## 5-Formamidoimidazole-4-carboxamide ribotide

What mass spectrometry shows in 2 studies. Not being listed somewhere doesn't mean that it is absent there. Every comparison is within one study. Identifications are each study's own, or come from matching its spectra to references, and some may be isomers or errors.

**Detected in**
intestinal epithelial cells (Mus musculus); 1 study
kidney epithelial cells (Mus musculus); 1 study

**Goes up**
Dars2 knockout vs control, both Dars2 fl/fl mice given tamoxifen, in intestinal epithelial cells from the proximal small intestine of adult Dars2 fl/fl mice: 5.1x (n=8)

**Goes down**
Fh1 knockout vs Fh1 floxed, both with Cas9 only, in Fh1 floxed mouse kidney epithelial cells expressing Cas9: 4.5x (n=3)